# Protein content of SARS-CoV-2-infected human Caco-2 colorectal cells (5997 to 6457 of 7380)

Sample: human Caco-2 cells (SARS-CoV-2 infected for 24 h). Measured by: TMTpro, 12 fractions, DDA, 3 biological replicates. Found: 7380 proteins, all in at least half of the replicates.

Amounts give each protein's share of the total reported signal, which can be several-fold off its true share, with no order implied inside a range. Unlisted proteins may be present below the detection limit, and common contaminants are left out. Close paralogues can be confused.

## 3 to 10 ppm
Broad substrate specificity ATP-binding cassette transporter ABCG2 (ABCG2); Adipose-secreted signaling protein (ADISSP); N-acetylglucosamine-6-phosphate deacetylase (AMDHD2); Ankyrin repeat domain-containing protein 50 (ANKRD50); AP-3 complex subunit mu-2 (AP3M2); AP-5 complex subunit sigma-1 (AP5S1); Cysteine protease ATG4B (ATG4B); Ubiquitin-like modifier-activating enzyme ATG7 (ATG7); Phospholipid-transporting ATPase IG (ATP11C); Beta-1,4-galactosyltransferase 3 (B4GALT3); Ubiquitin carboxyl-terminal hydrolase BAP1 (BAP1); B-cell CLL/lymphoma 7 protein family member B (BCL7B); BLOC-1-related complex subunit 5 (BORCS5); Peregrin (BRPF1); Butyrophilin subfamily 2 member A1 (BTN2A1); Uncharacterized protein C11orf52 (C11orf52); Calcium/calmodulin-dependent protein kinase kinase 2 (CAMKK2); Caspase recruitment domain-containing protein 19 (CARD19); M-phase inducer phosphatase 3 (CDC25C); Centromere protein S (CENPS).
Centromere protein U (CENPU); Centrosomal protein of 192 kDa (CEP192); Chromodomain-helicase-DNA-binding protein 9 (CHD9); Cytoskeleton-associated protein 2-like (CKAP2L); Claudin-1 (CLDN1); Copper homeostasis protein cutC homolog (CUTC); Diacylglycerol kinase epsilon (DGKE); Dehydrogenase/reductase SDR family member 2, mitochondrial (DHRS2); Disco-interacting protein 2 homolog A (DIP2A); Transcription factor E2F4 (E2F4); EF-hand calcium-binding domain-containing protein 14 (EFCAB14); Mitochondrial enolase superfamily member 1 (ENOSF1); Protein FAM76A (FAM76A); FYVE, RhoGEF and PH domain-containing protein 3 (FGD3); FYVE, RhoGEF and PH domain-containing protein 6 (FGD6); Leucine-rich repeat transmembrane protein FLRT3 (FLRT3); Gem-associated protein 2 (GEMIN2); Guanine nucleotide-binding protein G(z) subunit alpha (GNAZ); Golgin subfamily A member 1 (GOLGA1); Glycerol-3-phosphate acyltransferase 3 (GPAT3).
Intracellular hyaluronan-binding protein 4 (HABP4); Inhibitor of growth protein 2 (ING2); Inositol polyphosphate 1-phosphatase (INPP1); Transcription factor JunB (JUNB); Katanin p80 WD40 repeat-containing subunit B1 (KATNB1); Kelch repeat and BTB domain-containing protein 4 (KBTBD4); Kinesin-like protein KIF1C (KIF1C); Krueppel-like factor 16 (KLF16); Kelch-like protein 22 (KLHL22); Kynureninase (KYNU); Leucine-rich repeat and calponin homology domain-containing protein 1 (LRCH1); DISP complex protein LRCH3 (LRCH3); Alpha-mannosidase 2x (MAN2A2); MARVEL domain-containing protein 2 (MARVELD2); Ribosome assembly protein METTL17, mitochondrial (METTL17); Mesoderm induction early response protein 3 (MIER3); Protein AF-10 (MLLT10); Transcription termination factor 3, mitochondrial (MTERF3); Mitochondrial ubiquitin ligase activator of NFKB 1 (MUL1); Myosin light chain kinase, smooth muscle (MYLK).
NK-tumor recognition protein (NKTR); Nicotinamide/nicotinic acid mononucleotide adenylyltransferase 1 (NMNAT1); Glycylpeptide N-tetradecanoyltransferase 2 (NMT2); Protein NPAT (NPAT); Nephronectin (NPNT); 2'-5'-oligoadenylate synthase-like protein (OASL); Origin recognition complex subunit 1 (ORC1); ORM1-like protein 2 (ORMDL2); tRNA N6-adenosine threonylcarbamoyltransferase, mitochondrial (OSGEPL1); OTU domain-containing protein 5 (OTUD5); Esterase OVCA2 (OVCA2); Membrane progestin receptor alpha (PAQR7); Proprotein convertase subtilisin/kexin type 6 (PCSK6); [Pyruvate dehydrogenase (acetyl-transferring)] kinase isozyme 3, mitochondrial (PDK3); PHD finger protein 20 (PHF20); Patatin-like phospholipase domain-containing protein 2 (PNPLA2); DNA-directed RNA polymerase III subunit RPC5 (POLR3E); Protein O-linked-mannose beta-1,4-N-acetylglucosaminyltransferase 2 (POMGNT2); Ras-related C3 botulinum toxin substrate 2 (RAC2); Cell cycle checkpoint protein RAD1 (RAD1).
Ral GTPase-activating protein subunit alpha-1 (RALGAPA1); Arginine-glutamic acid dipeptide repeats protein (RERE); E3 ubiquitin-protein ligase RFWD3 (RFWD3); Ras and Rab interactor 1 (RIN1); E3 ubiquitin ligase RNF121 (RNF121); E3 ubiquitin-protein ligase RNF170 (RNF170); Ribonucleoside-diphosphate reductase subunit M2 B (RRM2B); Lysine-specific demethylase 9 (RSBN1); Stearoyl-CoA desaturase 5 (SCD5); Protein sidekick-1 (SDK1); Serine dehydratase-like (SDSL); Ethanolaminephosphotransferase 1 (SELENOI); Sentrin-specific protease 7 (SENP7); Small glutamine-rich tetratricopeptide repeat-containing protein beta (SGTB); Paired amphipathic helix protein Sin3b (SIN3B); Solute carrier family 26 member 6 (SLC26A6); Solute carrier family 35 member E1 (SLC35E1); Son of sevenless homolog 1 (SOS1); Kinetochore protein Spc24 (SPC24); Syntaxin-10 (STX10).
Synaptotagmin-like protein 1 (SYTL1); Transcription initiation factor TFIID subunit 1 (TAF1); Transcription initiation factor TFIID subunit 10 (TAF10); Transcription initiation factor TFIID subunit 2 (TAF2); TBC1 domain family member 24 (TBC1D24); TATA box-binding protein-like 1 (TBPL1); Trimethylguanosine synthase (TGS1); Transmembrane protein 185B (TMEM185B); Mechanosensitive cation channel TMEM63B (TMEM63B); DNA topoisomerase 3-beta-1 (TOP3B); Tripartite motif-containing protein 14 (TRIM14); Transient receptor potential cation channel subfamily M member 4 (TRPM4); Tsukushi (TSKU); Tetratricopeptide repeat protein 33 (TTC33); Tetratricopeptide repeat protein 7B (TTC7B); Speckle targeted PIP5K1A-regulated poly(A) polymerase (TUT1); Ubiquitin-conjugating enzyme E2 B (UBE2B); Ubiquitin-conjugating enzyme E2 L5 (UBE2L5); Up-regulator of cell proliferation (URGCP); WASH complex subunit 2C (WASHC2C).
WASH complex subunit 3 (WASHC3); YY1-associated factor 2 (YAF2); Y-box-binding protein 2 (YBX2).

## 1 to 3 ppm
Tyrosine-protein kinase ABL1 (ABL1); Tyrosine-protein kinase ABL2 (ABL2); Actin-related protein 6 (ACTR6); Adhesion G-protein coupled receptor F1 (ADGRF1); Adhesion G protein-coupled receptor L2 (ADGRL2); Adiponectin receptor protein 1 (ADIPOR1); Arf-GAP with GTPase, ANK repeat and PH domain-containing protein 1 (AGAP1); RAC-alpha serine/threonine-protein kinase (AKT1); Activating molecule in BECN1-regulated autophagy protein 1 (AMBRA1); Angiomotin-like protein 1 (AMOTL1); Anaphase-promoting complex subunit 16 (ANAPC16); Ankyrin repeat domain-containing protein 11 (ANKRD11).
Ankyrin repeat domain-containing protein 49 (ANKRD49); Aminopeptidase N (ANPEP); Annexin A10 (ANXA10); Apoptotic protease-activating factor 1 (APAF1); Amyloid beta precursor protein binding family B member 1 (APBB1); Aquaporin-5 (AQP5); Rho guanine nucleotide exchange factor 40 (ARHGEF40); Rho guanine nucleotide exchange factor 6 (ARHGEF6); Aryl hydrocarbon receptor nuclear translocator (ARNT); Arrestin-C (ARR3); Arf-GAP with SH3 domain, ANK repeat and PH domain-containing protein 1 (ASAP1); ATPase family AAA domain-containing protein 2B (ATAD2B).
Atrophin-1 (ATN1); Phospholipid-transporting ATPase VD (ATP10D); BPTF-associated chromatin complex component 1 (BACC1); Bcl-2 homologous antagonist/killer (BAK1); Bromodomain adjacent to zinc finger domain protein 2B (BAZ2B); Carotenoid-cleaving dioxygenase, mitochondrial (BCO2); Polycomb complex protein BMI-1 (BMI1); Bone morphogenetic protein 7 (BMP7); Serine/threonine-protein kinase BRSK2 (BRSK2); Mitotic checkpoint serine/threonine-protein kinase BUB1 (BUB1); Uncharacterized protein C15orf39 (C15orf39); Uncharacterized protein C1orf122 (C1orf122).
Uncharacterized protein C1orf159 (C1orf159); Phospholipid transfer protein C2CD2L (C2CD2L); Complement C3 (C3); E3 ubiquitin-protein ligase CBL-C (CBLC); Coiled-coil domain-containing protein 120 (CCDC120); Coiled-coil alpha-helical rod protein 1 (CCHCR1); Cerebral cavernous malformations 2 protein (CCM2); Cyclin-L1 (CCNL1); Sororin (CDCA5); Centromere protein L (CENPL); Centromere protein M (CENPM); Centrosomal protein of 170 kDa protein B (CEP170B).
Ceramide synthase 1 (CERS1); Chondroitin sulfate synthase 2 (CHPF); Chondroitin sulfate glucuronyltransferase (CHPF2); Chromosome transmission fidelity protein 8 homolog (CHTF8); CCR4-NOT transcription complex subunit 6-like (CNOT6L); COMM domain-containing protein 8 (COMMD8); Catechol O-methyltransferase domain-containing protein 1 (COMTD1); Carboxypeptidase A2 (CPA2); CRACD-like protein (CRACDL); Protein disulfide isomerase CRELD1 (CRELD1); Cysteine-rich motor neuron 1 protein (CRIM1); Peroxisomal carnitine O-octanoyltransferase (CROT).
Casein kinase I isoform epsilon (CSNK1E); Cytoplasmic tRNA 2-thiolation protein 1 (CTU1); Cytoplasmic FMR1-interacting protein 2 (CYFIP2); Cytohesin-2 (CYTH2); DDB1- and CUL4-associated factor 5 (DCAF5); Dephospho-CoA kinase domain-containing protein (DCAKD); Discoidin, CUB and LCCL domain-containing protein 1 (DCBLD1); DNA damage-binding protein 2 (DDB2); Dehydrogenase/reductase SDR family member 1 (DHRS1); Dystrophin (DMD); Histone-lysine N-methyltransferase, H3 lysine-79 specific (DOT1L); Diphthine methyl ester synthase (DPH5).
Protein dpy-30 homolog (DPY30); Dystrobrevin beta (DTNB); Cytoplasmic dynein 2 heavy chain 1 (DYNC2H1); Dual specificity tyrosine-phosphorylation-regulated kinase 1A (DYRK1A); Dysferlin (DYSF); Receptor-binding cancer antigen expressed on SiSo cells (EBAG9); Eukaryotic elongation factor 2 kinase (EEF2K); EF-hand domain-containing protein D1 (EFHD1); Elongator complex protein 6 (ELP6); ETS domain-containing transcription factor ERF (ERF); Serine/threonine-protein kinase/endoribonuclease IRE1 (ERN1); Fatty-acid amide hydrolase 1 (FAAH).
Fatty acid-binding protein, heart (FABP3); Protein FAM234A (FAM234A); Uncharacterized protein FAM241A (FAM241A); Protein FAM83F (FAM83F); Protein FAM83G (FAM83G); Fatty acyl-CoA reductase 2 (FAR2); Fructose-1,6-bisphosphatase 1 (FBP1); F-box/LRR-repeat protein 17 (FBXL17); F-box only protein 30 (FBXO30); F-box only protein 44 (FBXO44); F-box only protein 9 (FBXO9); Protein fem-1 homolog B (FEM1B).
FHF complex subunit HOOK-interacting protein 2B (FHIP2B); Folylpolyglutamate synthase, mitochondrial (FPGS); Tyrosine-protein kinase FRK (FRK); Frizzled-7 (FZD7); Guanylate-binding protein 2 (GBP2); Gem-associated protein 7 (GEMIN7); Guanine nucleotide-binding protein subunit alpha-14 (GNA14); RAB6-interacting golgin (GORAB); GPN-loop GTPase 3 (GPN3); Glutathione S-transferase C-terminal domain-containing protein (GSTCD); Glutathione S-transferase Mu 4 (GSTM4); Gametocyte-specific factor 1 (GTSF1).
3-hydroxyanthranilate 3,4-dioxygenase (HAAO); HAUS augmin-like complex subunit 3 (HAUS3); HAUS augmin-like complex subunit 8 (HAUS8); E3 ubiquitin-protein ligase HERC2 (HERC2); Homocysteine-responsive endoplasmic reticulum-resident ubiquitin-like domain member 1 protein (HERPUD1); HCLS1-binding protein 3 (HS1BP3); Heparan-sulfate 6-O-sulfotransferase 2 (HS6ST2); Checkpoint protein HUS1 (HUS1); Gamma-interferon-inducible protein 16 (IFI16); Insulin-like growth factor-binding protein 2 (IGFBP2); Insulin-like growth factor-binding protein 7 (IGFBP7); Immortalization up-regulated protein (IMUP).
Innate immunity activator protein (INAVA); IQ motif and SEC7 domain-containing protein 1 (IQSEC1); KICSTOR complex protein ITFG2 (ITFG2); Integrin beta-1-binding protein 1 (ITGB1BP1); Inositol-trisphosphate 3-kinase A (ITPKA); KAT8 regulatory NSL complex subunit 2 (KANSL2); Potassium channel subfamily K member 5 (KCNK5); Intermediate conductance calcium-activated potassium channel protein 4 (KCNN4); BTB/POZ domain-containing adapter for CUL3-mediated RhoA degradation protein 3 (KCTD10); BTB/POZ domain-containing protein KCTD14 (KCTD14); BTB/POZ domain-containing protein KCTD15 (KCTD15); ER lumen protein-retaining receptor 3 (KDELR3).
Lysine-specific demethylase 5B (KDM5B); Kinesin-like protein KIF16B (KIF16B); Kinesin-like protein KIF18B (KIF18B); Kinesin-like protein KIFC3 (KIFC3); Trans-3-hydroxy-L-proline dehydratase (L3HYPDH); Laminin subunit alpha-4 (LAMA4); Lipid droplet assembly factor 1 (LDAF1); Low density lipoprotein receptor adapter protein 1 (LDLRAP1); LIM and calponin homology domains-containing protein 1 (LIMCH1); LIM domain-containing protein 1 (LIMD1); LYR motif-containing protein 1 (LYRM1); Mitochondrial assembly of ribosomal large subunit protein 1 (MALSU1).
Microtubule-associated protein 1B (MAP1B); Mitogen-activated protein kinase kinase kinase 4 (MAP3K4); MAPK regulated corepressor interacting protein 2 (MCRIP2); Magnesium-dependent phosphatase 1 (MDP1); Mediator of RNA polymerase II transcription subunit 26 (MED26); Melanotransferrin (MELTF); Methionine aminopeptidase 1D, mitochondrial (METAP1D); rRNA N(6)-adenosine-methyltransferase METTL5 (METTL5); Malignant fibrous histiocytoma-amplified sequence 1 (MFHAS1); Major facilitator superfamily domain-containing protein 8 (MFSD8); Mitoguardin 1 (MIGA1); Ubiquitin carboxyl-terminal hydrolase MINDY-3 (MINDY3).
Misshapen-like kinase 1 (MINK1); MIT domain-containing protein 1 (MITD1); Molybdenum cofactor sulfurase (MOCOS); MAGUK p55 subfamily member 2 (MPP2); Maestro heat-like repeat-containing protein family member 1 (MROH1); Large ribosomal subunit protein mL52 (MRPL52); Phosphatidylinositol-3,5-bisphosphate 3-phosphatase MTMR14 (MTMR14); Phosphatidylinositol-3,5-bisphosphate 3-phosphatase MTMR3 (MTMR3); Mitochondrial nucleoid-associated protein 1 (MTNAP1); Mitochondrial transcription rescue factor 1 (MTRES1); Unconventional myosin-IXa (MYO9A); F-box only protein 50 (NCCRP1).
Nuclear receptor coactivator 7 (NCOA7); NADPH-dependent diflavin oxidoreductase 1 (NDOR1); NF-kappa-B inhibitor beta (NFKBIB); Peptide-N(4)-(N-acetyl-beta-glucosaminyl)asparagine amidase (NGLY1); NHS-like protein 1 (NHSL1); NF-kappa-B-activating protein (NKAP); NACHT, LRR and PYD domains-containing protein 7 (NLRP7); Normal mucosa of esophagus-specific gene 1 protein (NMES1); GATOR1 complex protein NPRL3 (NPRL3); Non-structural maintenance of chromosomes element 4 homolog A (NSMCE4A); Olfactomedin-like protein 3 (OLFML3); Calcium release-activated calcium channel protein 1 (ORAI1).
ORM1-like protein 3 (ORMDL3); Ubiquitin thioesterase OTUB2 (OTUB2); Prolyl 3-hydroxylase 3 (P3H3); PAN2-PAN3 deadenylation complex subunit PAN3 (PAN3); Protein PAXX (PAXX); Pterin-4-alpha-carbinolamine dehydratase 2 (PCBD2); Programmed cell death protein 7 (PDCD7); Dual specificity calcium/calmodulin-dependent 3',5'-cyclic nucleotide phosphodiesterase 1C (PDE1C); High affinity cAMP-specific and IBMX-insensitive 3',5'-cyclic phosphodiesterase 8A (PDE8A); [Pyruvate dehydrogenase (acetyl-transferring)] kinase isozyme 1, mitochondrial (PDK1); Lysine-specific demethylase PHF2 (PHF2); PHD finger protein 20-like protein 1 (PHF20L1).
Pleckstrin homology-like domain family A member 2 (PHLDA2); E3 SUMO-protein ligase PIAS1 (PIAS1); E3 SUMO-protein ligase PIAS4 (PIAS4); GPI ethanolamine phosphate transferase 2, catalytic subunit (PIGG); Phosphatidylinositol N-acetylglucosaminyltransferase subunit H (PIGH); GPI ethanolamine phosphate transferase 1 (PIGN); Polymeric immunoglobulin receptor (PIGR); Protein PIMREG (PIMREG); Pituitary homeobox 2 (PITX2); Polycystin-2 (PKD2); Membrane-associated tyrosine- and threonine-specific cdc2-inhibitory kinase (PKMYT1); 1-phosphatidylinositol 4,5-bisphosphate phosphodiesterase eta-1 (PLCH1).
Puratrophin-1 (PLEKHG4); Pleckstrin homology domain-containing family M member 2 (PLEKHM2); Pleckstrin homology domain-containing family O member 2 (PLEKHO2); Phospholipid phosphatase 1 (PLPP1); Plexin domain-containing protein 2 (PLXDC2); Plexin-B1 (PLXNB1); DNA polymerase epsilon subunit 4 (POLE4); DNA-directed RNA polymerase III subunit RPC6 (POLR3F); Nuclear envelope pore membrane protein POM 121 (POM121); 5'-AMP-activated protein kinase catalytic subunit alpha-2 (PRKAA2); cAMP-dependent protein kinase catalytic subunit beta (PRKACB); Endothelial protein C receptor (PROCR).
Prospero homeobox protein 1 (PROX1); Pre-mRNA-splicing factor 18 (PRPF18); Proline-rich protein 15 (PRR15); Prostamide/prostaglandin F synthase (PRXL2B); Protein tyrosine phosphatase type IVA 1 (PTP4A1); Receptor-type tyrosine-protein phosphatase beta (PTPRB); Coiled-coil domain-containing protein R3HCC1L (R3HCC1L); R3H domain-containing protein 1 (R3HDM1); R3H domain-containing protein 4 (R3HDM4); Ras-related protein Rab-20 (RAB20); Retinoic acid receptor responder protein 1 (RARRES1); Ribonucleoprotein PTB-binding 2 (RAVER2).
RBBP8 N-terminal-like protein (RBBP8NL); RanBP-type and C3HC4-type zinc finger-containing protein 1 (RBCK1); Putative ribosome-binding factor A, mitochondrial (RBFA); DNA-binding protein RFX5 (RFX5); Ral guanine nucleotide dissociation stimulator-like 2 (RGL2); Regulator of G-protein signaling 3 (RGS3); Rhomboid domain-containing protein 2 (RHBDD2); Inactive rhomboid protein 2 (RHBDF2); RILP-like protein 1 (RILPL1); RecQ-mediated genome instability protein 1 (RMI1); RING finger protein 141 (RNF141); Retinitis pigmentosa 9 protein (RP9).
Ribonuclease P protein subunit p14 (RPP14); Ribosomal protein S6 kinase alpha-5 (RPS6KA5); Retrotransposon Gag-like protein 8C (RTL8C); Protein RUFY3 (RUFY3); Serpin B8 (SERPINB8); Scm-like with four MBT domains protein 1 (SFMBT1); Epsilon-sarcoglycan (SGCE); Small G protein signaling modulator 3 (SGSM3); SH3KBP1-binding protein 1 (SHKBP1); SID1 transmembrane family member 2 (SIDT2); Serine/threonine-protein kinase SIK2 (SIK2); SIN3-HDAC complex-associated factor (SINHCAF).
NAD-dependent protein deacetylase sirtuin-7 (SIRT7); Natural resistance-associated macrophage protein 2 (SLC11A2); MFS-type transporter SLC18B1 (SLC18B1); Mitochondrial basic amino acids transporter (SLC25A29); Zinc transporter ZIP1 (SLC39A1); Sodium/myo-inositol cotransporter (SLC5A3); Solute carrier organic anion transporter family member 4A1 (SLCO4A1); SMC5-SMC6 complex localization factor protein 2 (SLF2); Sphingomyelin phosphodiesterase 2 (SMPD2); Gamma-synuclein (SNCG); Sorting nexin-13 (SNX13); Sorting nexin-24 (SNX24).
Sorting nexin-7 (SNX7); Transcription factor SOX-2 (SOX2); Nuclear body protein SP140-like protein (SP140L); Transcription factor Sp4 (SP4); Spatacsin (SPG11); Serine palmitoyltransferase 3 (SPTLC3); Protein phosphatase Slingshot homolog 1 (SSH1); StAR-related lipid transfer protein 4 (STARD4); Serine/threonine-protein kinase 17B (STK17B); Syntaxin-binding protein 1 (STXBP1); Transcriptional adapter 2-beta (TADA2B); Transcriptional adapter 3 (TADA3).
Phosphatidate cytidylyltransferase, mitochondrial (TAMM41); TRAF family member-associated NF-kappa-B activator (TANK); TBC1 domain family member 12 (TBC1D12); TBC1 domain family member 22A (TBC1D22A); TBC1 domain family member 2B (TBC1D2B); Transcription factor 12 (TCF12); Tudor domain-containing protein 3 (TDRD3); Tectonin beta-propeller repeat-containing protein 1 (TECPR1); Telomerase protein component 1 (TEP1); Acyl-coenzyme A thioesterase THEM4 (THEM4); Metalloproteinase inhibitor 2 (TIMP2); TLC domain-containing protein 1 (TLCD1).
Transducin-like enhancer protein 1 (TLE1); Transmembrane protein 104 (TMEM104); Transmembrane protein 161A (TMEM161A); Transmembrane protein 168 (TMEM168); Transmembrane protein 238 (TMEM238); Protein O-mannosyl-transferase TMEM260 (TMEM260); Transmembrane protein 59 (TMEM59); Transmembrane protease serine 4 (TMPRSS4); Transmembrane and ubiquitin-like domain-containing protein 2 (TMUB2); Tumor necrosis factor alpha-induced protein 8 (TNFAIP8); Non-receptor tyrosine-protein kinase TNK1 (TNK1); Taperin (TPRN).
TraB domain-containing protein (TRABD); E3 ubiquitin-protein ligase TRAF7 (TRAF7); E3 ubiquitin-protein ligase TRIM32 (TRIM32); tRNA dimethylallyltransferase (TRIT1); tRNA methyltransferase 10 homolog A (TRMT10A); tRNA (adenine(58)-N(1))-methyltransferase, mitochondrial (TRMT61B); Transient receptor potential cation channel subfamily M member 7 (TRPM7); tRNA 2'-phosphotransferase 1 (TRPT1); Pseudouridylate synthase TRUB2, mitochondrial (TRUB2); tRNA-splicing endonuclease subunit Sen34 (TSEN34); Gamma-tubulin complex component 5 (TUBGCP5); Tubby-related protein 3 (TULP3).
Terminal uridylyltransferase 4 (TUT4); Terminal uridylyltransferase 7 (TUT7); Twinkle mtDNA helicase (TWNK); Ubiquitin-associated domain-containing protein 1 (UBAC1); Ubiquitin-conjugating enzyme E2 D3 (UBE2D3); E3 ubiquitin-protein ligase UBR3 (UBR3); UL16-binding protein 3 (ULBP3); Protein unc-13 homolog B (UNC13B); Harmonin (USH1C); Transcription cofactor vestigial-like protein 1 (VGLL1); Intermembrane lipid transfer protein VPS13A (VPS13A); Actin-binding protein WASF1 (WASF1).
WD repeat and coiled-coil-containing protein (WDCP); WD repeat and FYVE domain-containing protein 3 (WDFY3); Solute carrier family 53 member 1 (XPR1); Zinc finger and BTB domain-containing protein 10 (ZBTB10); Transcriptional regulator Kaiso (ZBTB33); Zinc finger and BTB domain-containing protein 34 (ZBTB34); Zinc finger C2HC domain-containing protein 1A (ZC2HC1A); Palmitoyltransferase ZDHHC18 (ZDHHC18); AN1-type zinc finger protein 6 (ZFAND6); Zinc fingers and homeoboxes protein 2 (ZHX2); Zinc finger protein 219 (ZNF219); Zinc finger protein 292 (ZNF292).
Zinc finger HIT domain-containing protein 2 (ZNHIT2); Zinc finger HIT domain-containing protein 3 (ZNHIT3).